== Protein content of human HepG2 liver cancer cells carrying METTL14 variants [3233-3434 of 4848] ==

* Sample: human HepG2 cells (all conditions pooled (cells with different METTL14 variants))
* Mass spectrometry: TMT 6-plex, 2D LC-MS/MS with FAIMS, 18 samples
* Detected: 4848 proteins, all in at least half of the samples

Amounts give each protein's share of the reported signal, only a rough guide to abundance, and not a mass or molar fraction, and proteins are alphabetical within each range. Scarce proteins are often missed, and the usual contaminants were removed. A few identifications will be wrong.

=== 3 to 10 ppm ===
gene_name	protein_id
ABCB6	Q9NP58
ACAD10	Q6JQN1
ACYP1	P07311
AIF1L	Q9BQI0
AKT2	P31751
AMDHD1	Q96NU7
AMDHD2	Q9Y303
ANAPC1	Q9H1A4
ANKRD40	Q6AI12
ARHGAP12	Q8IWW6
ARHGEF7	Q14155
ARID4A	P29374
ARSA	P15289
ATP6AP2	O75787
ATPAF1	Q5TC12
B3GAT3	O94766
BPNT2	Q9NX62
BRCC3	P46736
BST2	Q10589
C2CD5	Q86YS7
C9orf78	Q9NZ63
CCDC50	Q8IVM0
CD320	Q9NPF0
CDS2	O95674
CEMIP2	Q9UHN6
CHCHD4	Q8N4Q1
CHP1	Q99653
CMC2	Q9NRP2
CNOT9	Q92600
COA4	Q9NYJ1
COIL	P38432
COQ5	Q5HYK3
COX7C	P15954
CTDP1	Q9Y5B0
DBT	P11182
DCTN5	Q9BTE1
DENND4C	Q5VZ89
DERL1	Q9BUN8
DHPS	P49366
DOP1B	Q9Y3R5
DPM3	Q9P2X0
DQX1	Q8TE96
ENPP3	O14638
ESRP2	Q9H6T0
ETNK1	Q9HBU6
EXOC7	Q9UPT5
FAT1	Q14517
FBLIM1	Q8WUP2
FBXO3	Q9UK99
FER	P16591
FIS1	Q9Y3D6
FKBP15	Q5T1M5
FNBP4	Q8N3X1
FOCAD	Q5VW36
GATC	O43716
GFM2	Q969S9
GHDC	Q8N2G8
GINS1	Q14691
GOLGA1	Q92805
GOLGA7	Q7Z5G4
GOLPH3L	Q9H4A5
GPKOW	Q92917
GRB7	Q14451
GRTP1	Q5TC63
GTF2E1	P29083
GTF3C5	Q9Y5Q8
GTPBP1	O00178
H2BC21/H2BC3/H2BC17/…	Q16778
HCCS	P53701
HDDC3	Q8N4P3
HEATR5B	Q9P2D3
HERC2	O95714
HIRIP3	Q9BW71
IL6ST	P40189
IQSEC1	Q6DN90
ITFG1	Q8TB96
KBTBD6	Q86V97
KCT2	Q8NC54
KDELR1/KDELR2	P24390
KDM3A	Q9Y4C1
KIF14	Q15058
KIF15	Q9NS87
LAD1	O00515
LAMTOR1	Q6IAA8
LARP4B	Q92615
LHPP	Q9H008
LMNB1	P20700
LNPK	Q9C0E8
LSM12	Q3MHD2
LZTFL1	Q9NQ48
MALSU1	Q96EH3
MERTK	Q12866
METTL13	Q8N6R0
MIER1	Q8N108
MPHOSPH6	Q99547
MRPL51	Q4U2R6
MTERF3	Q96E29
MTIF2	P46199
MTPAP	Q9NVV4
MYADM	Q96S97
NADSYN1	Q6IA69
NANP	Q8TBE9
NCAPG2	Q86XI2
NCK1	P16333
NDUFA2	O43678
NDUFA6	P56556
NDUFAF3	Q9BU61
NECAP2	Q9NVZ3
NFATC2IP	Q8NCF5
NOTUM	Q6P988
NPM3	O75607
NR3C1	P04150
NUMB	P49757
NUP35	Q8NFH5
OCLN	Q16625
OFD1	O75665
OTULIN	Q96BN8
OVCA2	Q8WZ82
PAIP2	Q9BPZ3
PATL1	Q86TB9
PGGT1B	P53609
PGPEP1	Q9NXJ5
PHC2	Q8IXK0
PIP4K2A	P48426
PIP4K2B	P78356
PLEKHA7	Q6IQ23
POLD2	P49005
POLE	Q07864
POLR2G	P62487
POLR3E	Q9NVU0
PPIC	P45877
PPM1H	Q9ULR3
PRXL2B	Q8TBF2
PTPMT1	Q8WUK0
PTPN6	P29350
PUS7L	Q9H0K6
PXN	P49023
RAB23	Q9ULC3
RAB24	Q969Q5
RAB2B	Q8WUD1
RAB5A	P20339
RALGAPA1	Q6GYQ0
RAMAC/RAMACL	Q9BTL3
RAPGEF6	Q8TEU7
RCL1	Q9Y2P8
RFT1	Q96AA3
RIPK1	Q13546
RMND5A	Q9H871
RNF113A	O15541
RNPS1	Q15287
RPRD1A	Q96P16
RPUSD2	Q8IZ73
SCYL2	Q6P3W7
SDHAF2	Q9NX18
SEC23B	Q15437
SESTD1	Q86VW0
SIRT1	Q96EB6
SKIC3	Q6PGP7
SLC13A5	Q86YT5
SLC27A2	O14975
SLC27A3	Q5K4L6
SLC30A10	Q6XR72
SLC38A1	Q9H2H9
SLX9	Q9NSI2
SNX15	Q9NRS6
SNX27	Q96L92
SORBS1	Q9BX66
SORBS3	O60504
SOS1	Q07889
SPNS1	Q9H2V7
SRSF10	O75494
SRSF4	Q08170
SSH3	Q8TE77
STARD7	Q9NQZ5
STX16	O14662
STXBP4	Q6ZWJ1
SUPV3L1	Q8IYB8
TAPBP	O15533
TBC1D23	Q9NUY8
TIMM10	P62072
TIMM8B	Q9Y5J9
TMED3	Q9Y3Q3
TMEM263	Q8WUH6
TMEM70	Q9BUB7
TRIP10	Q15642
TTC19	Q6DKK2
TTC9C	Q8N5M4
TXLNA	P40222
TYMP	P19971
UBAP1	Q9NZ09
UBE2L6	O14933
UBE2R2	Q712K3
UBR3	Q6ZT12
UBXN1	Q04323
VMP1	Q96GC9
VPS18	Q9P253
WAPL	Q7Z5K2
WDR70	Q9NW82
WDSUB1	Q8N9V3
ZC3H4	Q9UPT8
ZGPAT	Q8N5A5
ZNF326	Q5BKZ1